## Zymomonas mobilis dapA – 4-hydroxy-tetrahydrodipicolinate synthase

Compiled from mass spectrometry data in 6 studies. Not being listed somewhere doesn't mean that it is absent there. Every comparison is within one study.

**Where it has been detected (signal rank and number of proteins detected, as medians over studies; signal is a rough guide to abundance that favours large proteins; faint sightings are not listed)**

  cultured cells	rank 260 of 1500 (6 studies, 190 to 350)

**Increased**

  extracellular fraction (culture supernatant) of Zymomonas mobilis ZM4 expressing Caulobacter crescentus glycosyl hydrolase GH3 | sucrose-adapted growth vs glucose growth | 1.5x (n=3)

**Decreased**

  cell pellets of Zymomonas mobilis ZM4 expressing Caulobacter crescentus glycosyl hydrolase GH3 | cellobiose-adapted growth vs glucose growth | 1.8x (n=3)
  extracellular fraction (culture supernatant) of Zymomonas mobilis ZM4 expressing Caulobacter crescentus glycosyl hydrolase GH3 | cellobiose-adapted growth vs glucose growth | 2x (n=3)
  Zymomonas mobilis ZM4 cells grown in minimal medium with glucose vs Zymomonas mobilis ZM4 cells grown in rich medium with glucose | minimal vs rich medium, anaerobic, stationary phase | 1.6x (n=3)